Tauro-alpha-muricholic acid

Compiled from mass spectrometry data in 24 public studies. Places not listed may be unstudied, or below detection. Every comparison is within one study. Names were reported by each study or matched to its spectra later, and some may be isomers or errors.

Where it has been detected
blood serum (Homo sapiens); 5 studies
cecal contents (Mus musculus); 3 studies
blood plasma (Rattus norvegicus); 3 studies
urine (Homo sapiens); 2 studies
liver (Mus musculus); 2 studies
small intestine contents (Mus musculus); 2 studies
blood plasma (Mus musculus); 2 studies
duodenum (Homo sapiens with microbial community); 1 study
jejunum (Homo sapiens with microbial community); 1 study
feces (Homo sapiens); 1 study
gut contents (Mus musculus); 1 study
ileum (Mus musculus); 1 study
cecal contents (Mus musculus with Clostridioides difficile); 1 study
cecal contents (Mus musculus with Lactiplantibacillus plantarum); 1 study
feces (Mus musculus); 1 study
gallbladder (Mus musculus); 1 study
intestine (Mus musculus); 1 study
right ventricle (Rattus norvegicus); 1 study
hippocampus (Rattus norvegicus); 1 study
gastrocnemius muscle (Rattus norvegicus); 1 study
lung (Rattus norvegicus); 1 study
liver (Rattus norvegicus); 1 study
brown adipose tissue (Rattus norvegicus); 1 study
white adipose tissue (Rattus norvegicus); 1 study
kidney (Rattus norvegicus); 1 study
heart (Rattus norvegicus); 1 study

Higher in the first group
vertical sleeve gastrectomy vs sham surgery, in intestinal Fgf15 knockout mice [blood plasma of male intestine-specific Fgf15 knockout mice on a high-fat diet]: 3.9× (n=5)

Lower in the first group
type 2 diabetes mellitus vs healthy control [serum of adults]: 1.8× (n=100)
hepatocyte TCF7L2 DNA-binding domain deletion vs wild type, both on a choline-deficient high-fat diet [intestine of mice]: 3.3× (n=8)
cholic acid supplemented chow vs standard chow, no antibiotic [small intestinal contents of adult female C57BL/6 mice]: 2.2× (n=12)
cholic acid supplemented chow vs standard chow, both with amoxicillin [small intestinal contents of adult female C57BL/6 mice]: 1.8× (n=12)